At3g58140, Phenylalanine--tRNA ligase, chloroplastic/mitochondrial in Arabidopsis thaliana

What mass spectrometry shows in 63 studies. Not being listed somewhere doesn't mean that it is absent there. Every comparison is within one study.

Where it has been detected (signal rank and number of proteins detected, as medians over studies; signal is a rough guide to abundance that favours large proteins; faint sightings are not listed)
- shoot [#640 of 4400 (5 studies, 460 to 1500)]
- whole plant [#740 of 4600 (5 studies, 580 to 3400)]
- seedling [#700 of 4100 (18 studies, middle half 560 to 1100)]
- leaf [#650 of 2500 (15 studies, middle half 550 to 950)]
- rosette [#750 of 3100 (4 studies, 460 to 1200)]
- seedling (Arabidopsis thaliana with Actinacidiphila bryophytorum) [#680 of 2400 (1 study)]
- seedling (Arabidopsis thaliana with Actinacidiphila cocklensis) [#720 of 2400 (1 study)]
- cell suspension culture [#1100 of 4800 (1 study)]
- leaf epidermis (Arabidopsis thaliana with Fusarium graminearum) [#980 of 3600 (1 study)]
- leaf epidermis [#1000 of 3700 (1 study)]
- cultured cells [#1400 of 3500 (3 studies, 500 to 2400)]
- seed [#2200 of 7800 (1 study)]
- mature pollen [#1900 of 3700 (1 study)]
- root [#2600 of 6600 (5 studies, 1500 to 4200)]

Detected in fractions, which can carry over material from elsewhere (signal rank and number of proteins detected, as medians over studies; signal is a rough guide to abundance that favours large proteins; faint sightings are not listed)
- leaf, membranes [#370 of 1500 (1 study)]
- cotyledon, soluble fraction [#450 of 1800 (1 study)]
- hypocotyl, cytosol [#740 of 2900 (1 study)]
- cell suspension culture, soluble fraction [#1300 of 6000 (1 study)]
- seed, monosomes [#1600 of 5900 (1 study)]
- seed, polysomes [#1500 of 5300 (1 study)]

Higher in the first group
- cold (5 °C, 7 days) in the dark vs 20 °C at standard light, both with dexamethasone [leaves of hydroponically grown Arabidopsis thaliana plants carrying dexamethasone-inducible Agrobacterium ipt (DEX:IPT)]: 3.3-fold
- 48 h white light vs 0 h (etiolated) [whole seedlings of Arabidopsis thaliana Col-0 grown 3 days in the dark]: 1.9-fold (n=3)
- 72 h white light vs 0 h (etiolated) [whole seedlings of Arabidopsis thaliana Col-0 grown 3 days in the dark]: 2.3-fold (n=3)
- 96 h white light vs 0 h (etiolated) [whole seedlings of Arabidopsis thaliana Col-0 grown 3 days in the dark]: 2.5-fold (n=3)

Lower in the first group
- lincomycin vs untreated, in Col-0 [6-day-old Arabidopsis thaliana Col-0 seedlings]: 2.9-fold (n=3)
- lincomycin vs untreated, in gun1-102 mutant [6-day-old Arabidopsis thaliana gun1-102 mutant seedlings]: 3.1-fold (n=3)
- nitrogen starvation vs control with nitrogen [Arabidopsis thaliana Col-0 plants]: 1.6-fold (n=4)
- nitrogen starvation vs control with nitrogen, in atg5 knockout [Arabidopsis thaliana plants]: 2-fold (n=4)
- nitrogen starvation vs control with nitrogen, in atg7 knockout [Arabidopsis thaliana plants]: 1.5-fold (n=4)
- nitrogen starvation vs control with nitrogen, in atg8 nine-gene mutant [Arabidopsis thaliana plants]: 1.8-fold (n=4)

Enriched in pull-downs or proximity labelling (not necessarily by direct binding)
- IMTACT affinity-purified vs crude mitochondrial fraction, flower buds [mitochondria from flower buds of Arabidopsis thaliana expressing the IMTACT construct]: 2.5-fold (n=4)
- mtIF3-HA pull-down vs wild-type control pull-down [anti-HA pull-downs from mitochondria purified from Arabidopsis thaliana]: 5.3-fold (n=2)
- NFU1-GFP pull-down vs GFP alone [anti-GFP pull-downs from 14-day-old Arabidopsis thaliana seedlings]: quantified only in NFU1-GFP (n=4)
- SWP73A-YFP pull-down vs YFP-only control [anti-GFP pull-downs from three-week-old Arabidopsis thaliana plants]: 3.4-fold (n=6)
- SWP73B-YFP pull-down vs YFP-only control [anti-GFP pull-downs from three-week-old Arabidopsis thaliana plants]: 3.7-fold (n=6)